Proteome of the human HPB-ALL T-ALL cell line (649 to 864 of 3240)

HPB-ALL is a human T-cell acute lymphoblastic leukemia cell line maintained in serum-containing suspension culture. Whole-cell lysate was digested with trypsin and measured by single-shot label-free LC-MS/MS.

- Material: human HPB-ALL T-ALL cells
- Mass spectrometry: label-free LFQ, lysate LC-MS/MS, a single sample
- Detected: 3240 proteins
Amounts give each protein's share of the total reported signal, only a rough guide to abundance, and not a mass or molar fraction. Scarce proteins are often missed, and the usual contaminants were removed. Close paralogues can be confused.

| rank | gene name | accession | protein | share (%) |
| --- | --- | --- | --- | --- |
| 649 | BSG | P35613 | Basigin | 0.024 |
| 650 | CYRIB | Q9NUQ9 | CYFIP-related Rac1 interactor B | 0.024 |
| 651 | RAP1GDS1 | P52306 | Rap1 GTPase-GDP dissociation stimulator 1 | 0.024 |
| 652 | AIMP1 | Q12904 | Aminoacyl tRNA synthase complex-interacting multifunctional protein 1 | 0.024 |
| 653 | RPL26 | P61254 | Large ribosomal subunit protein uL24 | 0.024 |
| 654 | NAT10 | Q9H0A0 | RNA cytidine acetyltransferase | 0.024 |
| 655 | EIF5B | O60841 | Eukaryotic translation initiation factor 5B | 0.024 |
| 656 | SUMO2/SUMO4/SUMO3 | P61956 | Small ubiquitin-related modifier 2 | 0.024 |
| 657 | CSDE1 | O75534 | Cold shock domain-containing protein E1 | 0.024 |
| 658 | FERMT3 | Q86UX7 | Fermitin family homolog 3 | 0.024 |
| 659 | RPLP1 | P05386 | Large ribosomal subunit protein P1 | 0.023 |
| 660 | CDV3 | Q9UKY7 | Protein CDV3 homolog | 0.023 |
| 661 | SH3BGRL3 | Q9H299 | SH3 domain-binding glutamic acid-rich-like protein 3 | 0.023 |
| 662 | U2SURP | O15042 | U2 snRNP-associated SURP motif-containing protein | 0.023 |
| 663 | PLIN3 | O60664 | Perilipin-3 | 0.023 |
| 664 | PSMD4 | P55036 | 26S proteasome non-ATPase regulatory subunit 4 | 0.023 |
| 665 | ALDH18A1 | P54886 | Delta-1-pyrroline-5-carboxylate synthase | 0.023 |
| 666 | ACTL6A/ACTL6B | O96019 | Actin-like protein 6A | 0.023 |
| 667 | OTUB1 | Q96FW1 | Ubiquitin thioesterase OTUB1 | 0.023 |
| 668 | LMNB2 | Q03252 | Lamin-B2 | 0.023 |
| 669 | RAB6A/RAB6B/RAB6C | P20340 | Ras-related protein Rab-6A | 0.023 |
| 670 | ACTR1A | P61163 | Alpha-centractin | 0.023 |
| 671 | EIF3K | Q9UBQ5 | Eukaryotic translation initiation factor 3 subunit K | 0.023 |
| 672 | UQCRC2 | P22695 | Cytochrome b-c1 complex subunit 2, mitochondrial | 0.023 |
| 673 | NAP1L4 | Q99733 | Nucleosome assembly protein 1-like 4 | 0.023 |
| 674 | RAC2 | P15153 | Ras-related C3 botulinum toxin substrate 2 | 0.023 |
| 675 | RNPEP | Q9H4A4 | Aminopeptidase B | 0.023 |
| 676 | FXR1 | P51114 | RNA-binding protein FXR1 | 0.022 |
| 677 | EIF3J | O75822 | Eukaryotic translation initiation factor 3 subunit J | 0.022 |
| 678 | AP2B1 | P63010 | AP-2 complex subunit beta | 0.022 |
| 679 | RPS27 | P42677 | Small ribosomal subunit protein eS27 | 0.022 |
| 680 | NCBP1 | Q09161 | Nuclear cap-binding protein subunit 1 | 0.022 |
| 681 | PRMT5 | O14744 | Protein arginine N-methyltransferase 5 | 0.022 |
| 682 | ATP5PB | P24539 | ATP synthase peripheral stalk subunit b, mitochondrial | 0.022 |
| 683 | PLEK | P08567 | Pleckstrin | 0.022 |
| 684 | ARPC1B | O15143 | Actin-related protein 2/3 complex subunit 1B | 0.022 |
| 685 | RHOG | P84095 | Rho-related GTP-binding protein RhoG | 0.022 |
| 686 | XRN2 | Q9H0D6 | 5'-3' exoribonuclease 2 | 0.022 |
| 687 | ANXA7 | P20073 | Annexin A7 | 0.022 |
| 688 | PSMB3 | P49720 | Proteasome subunit beta type-3 | 0.022 |
| 689 | EIF5 | P55010 | Eukaryotic translation initiation factor 5 | 0.022 |
| 690 | CNOT1 | A5YKK6 | CCR4-NOT transcription complex subunit 1 | 0.022 |
| 691 | CSK | P41240 | Tyrosine-protein kinase CSK | 0.022 |
| 692 | NOLC1 | Q14978 | Nucleolar and coiled-body phosphoprotein 1 | 0.022 |
| 693 | DLAT | P10515 | Dihydrolipoyllysine-residue acetyltransferase component of pyruvate dehydrogenase complex, mitochondrial | 0.022 |
| 694 | HSP90AB2P | Q58FF8 | Putative heat shock protein HSP 90-beta 2 | 0.022 |
| 695 | PSMD12 | O00232 | 26S proteasome non-ATPase regulatory subunit 12 | 0.022 |
| 696 | TTLL12 | Q14166 | Tubulin--tyrosine ligase-like protein 12 | 0.022 |
| 697 | TNPO1 | Q92973 | Transportin-1 | 0.022 |
| 698 | TPM4 | P67936 | Tropomyosin alpha-4 chain | 0.022 |
| 699 | DNAJC9 | Q8WXX5 | DnaJ homolog subfamily C member 9 | 0.022 |
| 700 | SRP72 | O76094 | Signal recognition particle subunit SRP72 | 0.022 |
| 701 | LTA4H | P09960 | Leukotriene A-4 hydrolase | 0.022 |
| 702 | CHORDC1 | Q9UHD1 | Cysteine and histidine-rich domain-containing protein 1 | 0.021 |
| 703 | NNT | Q13423 | NAD(P) transhydrogenase, mitochondrial | 0.021 |
| 704 | TCERG1 | O14776 | Transcription elongation regulator 1 | 0.021 |
| 705 | TARDBP | Q13148 | TAR DNA-binding protein 43 | 0.021 |
| 706 | NUP93 | Q8N1F7 | Nuclear pore complex protein Nup93 | 0.021 |
| 707 | SPTAN1 | Q13813 | Spectrin alpha chain, non-erythrocytic 1 | 0.021 |
| 708 | SASH3 | O75995 | SAM and SH3 domain-containing protein 3 | 0.021 |
| 709 | PSMB4 | P28070 | Proteasome subunit beta type-4 | 0.021 |
| 710 | PCMT1 | P22061 | Protein-L-isoaspartate(D-aspartate) O-methyltransferase | 0.021 |
| 711 | TSN | Q15631 | Translin | 0.021 |
| 712 | ARCN1 | P48444 | Coatomer subunit delta | 0.021 |
| 713 | RRM2/RRM2B | P31350 | Ribonucleoside-diphosphate reductase subunit M2 | 0.021 |
| 714 | SNRPE | P62304 | Small nuclear ribonucleoprotein E | 0.021 |
| 715 | CD1B/CD1E | P29016 | T-cell surface glycoprotein CD1b | 0.021 |
| 716 | RPL36A/RPL36AL | P83881 | Large ribosomal subunit protein eL42 | 0.021 |
| 717 | ETFA | P13804 | Electron transfer flavoprotein subunit alpha, mitochondrial | 0.021 |
| 718 | COPG1 | Q9Y678 | Coatomer subunit gamma-1 | 0.021 |
| 719 | NSFL1C | Q9UNZ2 | NSFL1 cofactor p47 | 0.021 |
| 720 | CYFIP2 | Q96F07 | Cytoplasmic FMR1-interacting protein 2 | 0.021 |
| 721 | RAVER1 | Q8IY67 | Ribonucleoprotein PTB-binding 1 | 0.021 |
| 722 | SNRNP40 | Q96DI7 | U5 small nuclear ribonucleoprotein 40 kDa protein | 0.021 |
| 723 | ADSL | P30566 | Adenylosuccinate lyase | 0.021 |
| 724 | SH2D1A | O60880 | SH2 domain-containing protein 1A | 0.021 |
| 725 | IDH3A | P50213 | Isocitrate dehydrogenase [NAD] subunit alpha, mitochondrial | 0.021 |
| 726 | QARS1 | P47897 | Glutamine--tRNA ligase | 0.02 |
| 727 | RPL15 | P61313 | Large ribosomal subunit protein eL15 | 0.02 |
| 728 | ETF1 | P62495 | Eukaryotic peptide chain release factor subunit 1 | 0.02 |
| 729 | GRB2 | P62993 | Growth factor receptor-bound protein 2 | 0.02 |
| 730 | USP7 | Q93009 | Ubiquitin carboxyl-terminal hydrolase 7 | 0.02 |
| 731 | PSMD3 | O43242 | 26S proteasome non-ATPase regulatory subunit 3 | 0.02 |
| 732 | CSNK2B | P67870 | Casein kinase II subunit beta | 0.02 |
| 733 | LRRC47 | Q8N1G4 | Leucine-rich repeat-containing protein 47 | 0.02 |
| 734 | RNH1 | P13489 | Ribonuclease inhibitor | 0.02 |
| 735 | DDX42 | Q86XP3 | ATP-dependent RNA helicase DDX42 | 0.02 |
| 736 | PNN | Q9H307 | Pinin | 0.02 |
| 737 | NUP50 | Q9UKX7 | Nuclear pore complex protein Nup50 | 0.02 |
| 738 | CHERP | Q8IWX8 | Calcium homeostasis endoplasmic reticulum protein | 0.02 |
| 739 | NUTF2 | P61970 | Nuclear transport factor 2 | 0.02 |
| 740 | UBTF | P17480 | Nucleolar transcription factor 1 | 0.02 |
| 741 | GAR1 | Q9NY12 | H/ACA ribonucleoprotein complex subunit 1 | 0.02 |
| 742 | CDC42/RHOJ/RHOQ | P60953 | Cell division control protein 42 homolog | 0.02 |
| 743 | FYB1 | O15117 | FYN-binding protein 1 | 0.02 |
| 744 | RTRAF | Q9Y224 | RNA transcription, translation and transport factor protein | 0.02 |
| 745 | GOT1 | P17174 | Aspartate aminotransferase, cytoplasmic | 0.02 |
| 746 | EIF1AY | O14602 | Eukaryotic translation initiation factor 1A, Y-chromosomal | 0.02 |
| 747 | ATP6V1A | P38606 | V-type proton ATPase catalytic subunit A | 0.02 |
| 748 | DLD | P09622 | Dihydrolipoyl dehydrogenase, mitochondrial | 0.02 |
| 749 | RAE1 | P78406 | mRNA export factor RAE1 | 0.02 |
| 750 | ANXA11/ANXA13 | P50995 | Annexin A11 | 0.019 |
| 751 | PHF5A | Q7RTV0 | PHD finger-like domain-containing protein 5A | 0.019 |
| 752 | TAF15 | Q92804 | TATA-binding protein-associated factor 2N | 0.019 |
| 753 | SUGT1 | Q9Y2Z0 | Protein SGT1 homolog | 0.019 |
| 754 | PSMD6 | Q15008 | 26S proteasome non-ATPase regulatory subunit 6 | 0.019 |
| 755 | JPT1 | Q9UK76 | Jupiter microtubule associated homolog 1 | 0.019 |
| 756 | MTAP | Q13126 | S-methyl-5'-thioadenosine phosphorylase | 0.019 |
| 757 | CAPZA2 | P47755 | F-actin-capping protein subunit alpha-2 | 0.019 |
| 758 | RARS1 | P54136 | Arginine--tRNA ligase, cytoplasmic | 0.019 |
| 759 | KDM1A | O60341 | Lysine-specific histone demethylase 1A | 0.019 |
| 760 | COPS4 | Q9BT78 | COP9 signalosome complex subunit 4 | 0.019 |
| 761 | SUPT5H | O00267 | Transcription elongation factor SPT5 | 0.019 |
| 762 | RB1 | P06400 | Retinoblastoma-associated protein | 0.019 |
| 763 | METAP1 | P53582 | Methionine aminopeptidase 1 | 0.019 |
| 764 | PRPF6 | O94906 | Pre-mRNA-processing factor 6 | 0.019 |
| 765 | AKR1A1 | P14550 | Aldo-keto reductase family 1 member A1 | 0.019 |
| 766 | G3BP2 | Q9UN86 | Ras GTPase-activating protein-binding protein 2 | 0.019 |
| 767 | ACP1 | P24666 | Low molecular weight phosphotyrosine protein phosphatase | 0.019 |
| 768 | ATP5F1D | P30049 | ATP synthase F(1) complex subunit delta, mitochondrial | 0.019 |
| 769 | POLR2B | P30876 | DNA-directed RNA polymerase II subunit RPB2 | 0.019 |
| 770 | LRRFIP1 | Q32MZ4 | Leucine-rich repeat flightless-interacting protein 1 | 0.019 |
| 771 | RBM4 | Q9BWF3 | RNA-binding protein 4 | 0.019 |
| 772 | PDCD6IP | Q8WUM4 | Programmed cell death 6-interacting protein | 0.019 |
| 773 | SCP2 | P22307 | Sterol carrier protein 2 | 0.019 |
| 774 | EIF4B | P23588 | Eukaryotic translation initiation factor 4B | 0.019 |
| 775 | RPS23 | P62266 | Small ribosomal subunit protein uS12 | 0.019 |
| 776 | NOP2 | P46087 | 28S rRNA (cytosine(4447)-C(5))-methyltransferase | 0.019 |
| 777 | NAMPT | P43490 | Nicotinamide phosphoribosyltransferase | 0.019 |
| 778 | GATAD2B | Q8WXI9 | Transcriptional repressor p66-beta | 0.018 |
| 779 | SNRPC | P09234 | U1 small nuclear ribonucleoprotein C | 0.018 |
| 780 | RNASEH2A | O75792 | Ribonuclease H2 subunit A | 0.018 |
| 781 | BZW1 | Q7L1Q6 | eIF5-mimic protein 2 | 0.018 |
| 782 | PSMA2 | P25787 | Proteasome subunit alpha type-2 | 0.018 |
| 783 | PIN1/PIN1P1 | Q13526 | Peptidyl-prolyl cis-trans isomerase NIMA-interacting 1 | 0.018 |
| 784 | APRT | P07741 | Adenine phosphoribosyltransferase | 0.018 |
| 785 | TBL1XR1 | Q9BZK7 | F-box-like/WD repeat-containing protein TBL1XR1 | 0.018 |
| 786 | RPL28 | P46779 | Large ribosomal subunit protein eL28 | 0.018 |
| 787 | CPNE1 | Q99829 | Copine-1 | 0.018 |
| 788 | ACAT1 | P24752 | Acetyl-CoA acetyltransferase, mitochondrial | 0.018 |
| 789 | ARPC2 | O15144 | Actin-related protein 2/3 complex subunit 2 | 0.018 |
| 790 | SSBP1 | Q04837 | Single-stranded DNA-binding protein, mitochondrial | 0.018 |
| 791 | PPP1R12A/PPP1R12B | O14974 | Protein phosphatase 1 regulatory subunit 12A | 0.018 |
| 792 | SLC25A11 | Q02978 | Mitochondrial 2-oxoglutarate/malate carrier protein | 0.018 |
| 793 | DCTN2 | Q13561 | Dynactin subunit 2 | 0.018 |
| 794 | ZFR | Q96KR1 | Zinc finger RNA-binding protein | 0.018 |
| 795 | CTBP1 | Q13363 | C-terminal-binding protein 1 | 0.018 |
| 796 | COPE | O14579 | Coatomer subunit epsilon | 0.018 |
| 797 | LIG1 | P18858 | DNA ligase 1 | 0.018 |
| 798 | USO1/DENND4C | O60763 | General vesicular transport factor p115 | 0.018 |
| 799 | PSIP1 | O75475 | PC4 and SFRS1-interacting protein | 0.018 |
| 800 | FARSA | Q9Y285 | Phenylalanine--tRNA ligase alpha subunit | 0.018 |
| 801 | SEC13 | P55735 | Protein SEC13 homolog | 0.018 |
| 802 | RBM3 | P98179 | RNA-binding protein 3 | 0.018 |
| 803 | CPNE3/CPNE8/CPNE5/… | O75131 | Copine-3 | 0.018 |
| 804 | TOMM70 | O94826 | Mitochondrial import receptor subunit TOM70 | 0.018 |
| 805 | SRSF11 | Q05519 | Serine/arginine-rich splicing factor 11 | 0.018 |
| 806 | RPA2 | P15927 | Replication protein A 32 kDa subunit | 0.018 |
| 807 | PRKAR1A | P10644 | cAMP-dependent protein kinase type I-alpha regulatory subunit | 0.018 |
| 808 | UCHL5 | Q9Y5K5 | Ubiquitin carboxyl-terminal hydrolase isozyme L5 | 0.018 |
| 809 | EIF4E | P06730 | Eukaryotic translation initiation factor 4E | 0.018 |
| 810 | PRKCA/PRKCG | P17252 | Protein kinase C alpha type | 0.018 |
| 811 | CCAR1 | Q8IX12 | Cell division cycle and apoptosis regulator protein 1 | 0.018 |
| 812 | ERO1A/ERO1B | Q96HE7 | ERO1-like protein alpha | 0.018 |
| 813 | ACTN1/ACTN2 | P12814 | Alpha-actinin-1 | 0.018 |
| 814 | APBB1IP | Q7Z5R6 | Amyloid beta A4 precursor protein-binding family B member 1-interacting protein | 0.017 |
| 815 | SMCHD1 | A6NHR9 | Structural maintenance of chromosomes flexible hinge domain-containing protein 1 | 0.017 |
| 816 | ATP2A2/ATP2A1 | P16615 | Sarcoplasmic/endoplasmic reticulum calcium ATPase 2 | 0.017 |
| 817 | ELOC | Q15369 | Elongin-C | 0.017 |
| 818 | BOLA2 | Q9H3K6 | BolA-like protein 2 | 0.017 |
| 819 | ARID1A | O14497 | AT-rich interactive domain-containing protein 1A | 0.017 |
| 820 | CLNS1A | P54105 | Methylosome subunit pICln | 0.017 |
| 821 | HMGA1 | P17096 | High mobility group protein HMG-I/HMG-Y | 0.017 |
| 822 | CKM | P06732 | Creatine kinase M-type | 0.017 |
| 823 | RNASEH2C | Q8TDP1 | Ribonuclease H2 subunit C | 0.017 |
| 824 | SGTA | O43765 | Small glutamine-rich tetratricopeptide repeat-containing protein alpha | 0.017 |
| 825 | PRDX5 | P30044 | Peroxiredoxin-5, mitochondrial | 0.017 |
| 826 | BLMH | Q13867 | Bleomycin hydrolase | 0.017 |
| 827 | SKP1 | P63208 | S-phase kinase-associated protein 1 | 0.017 |
| 828 | PGM1 | P36871 | Phosphoglucomutase-1 | 0.017 |
| 829 | PSPC1 | Q8WXF1 | Paraspeckle component 1 | 0.017 |
| 830 | ATAD2 | Q6PL18 | ATPase family AAA domain-containing protein 2 | 0.017 |
| 831 | UBR4 | Q5T4S7 | E3 ubiquitin-protein ligase UBR4 | 0.017 |
| 832 | BCLAF1 | Q9NYF8 | Bcl-2-associated transcription factor 1 | 0.017 |
| 833 | AIFM1 | O95831 | Apoptosis-inducing factor 1, mitochondrial | 0.017 |
| 834 | RNASEH2B | Q5TBB1 | Ribonuclease H2 subunit B | 0.017 |
| 835 | HARS1 | P12081 | Histidine--tRNA ligase, cytoplasmic | 0.017 |
| 836 | PABPC4/PABPC4L | Q13310 | Polyadenylate-binding protein 4 | 0.017 |
| 837 | XPO5 | Q9HAV4 | Exportin-5 | 0.017 |
| 838 | DNAJC7 | Q99615 | DnaJ homolog subfamily C member 7 | 0.017 |
| 839 | RBM12 | Q9NTZ6 | RNA-binding protein 12 | 0.017 |
| 840 | NCAPH | Q15003 | Condensin complex subunit 2 | 0.017 |
| 841 | DNAJC13 | O75165 | DnaJ homolog subfamily C member 13 | 0.017 |
| 842 | FAM98B | Q52LJ0 | Protein FAM98B | 0.017 |
| 843 | TTN | Q8WZ42 | Titin | 0.017 |
| 844 | POLR2A | P24928 | DNA-directed RNA polymerase II subunit RPB1 | 0.017 |
| 845 | FDFT1 | P37268 | Squalene synthase | 0.016 |
| 846 | ATAD3A/ATAD3C | Q9NVI7 | ATPase family AAA domain-containing protein 3A | 0.016 |
| 847 | ERP29 | P30040 | Endoplasmic reticulum resident protein 29 | 0.016 |
| 848 | DDOST | P39656 | Dolichyl-diphosphooligosaccharide--protein glycosyltransferase 48 kDa subunit | 0.016 |
| 849 | HADHB | P55084 | Trifunctional enzyme subunit beta, mitochondrial | 0.016 |
| 850 | SRSF5 | Q13243 | Serine/arginine-rich splicing factor 5 | 0.016 |
| 851 | WDR77 | Q9BQA1 | Methylosome protein WDR77 | 0.016 |
| 852 | UBE2I | P63279 | SUMO-conjugating enzyme UBC9 | 0.016 |
| 853 | HDAC2 | Q92769 | Histone deacetylase 2 | 0.016 |
| 854 | UBQLN1 | Q9UMX0 | Ubiquilin-1 | 0.016 |
| 855 | TMX1 | Q9H3N1 | Thioredoxin-related transmembrane protein 1 | 0.016 |
| 856 | DYNLL1 | P63167 | Dynein light chain 1, cytoplasmic | 0.016 |
| 857 | VPS4B | O75351 | Vacuolar protein sorting-associated protein 4B | 0.016 |
| 858 | DIAPH1 | O60610 | Protein diaphanous homolog 1 | 0.016 |
| 859 | LETM1 | O95202 | Mitochondrial proton/calcium exchanger protein | 0.016 |
| 860 | RSL1D1 | O76021 | Ribosomal L1 domain-containing protein 1 | 0.016 |
| 861 | DOCK8 | Q8NF50 | Dedicator of cytokinesis protein 8 | 0.016 |
| 862 | PFDN2 | Q9UHV9 | Prefoldin subunit 2 | 0.016 |
| 863 | UBE2M | P61081 | NEDD8-conjugating enzyme Ubc12 | 0.016 |
| 864 | ECH1 | Q13011 | Delta(3,5)-Delta(2,4)-dienoyl-CoA isomerase, mitochondrial | 0.016 |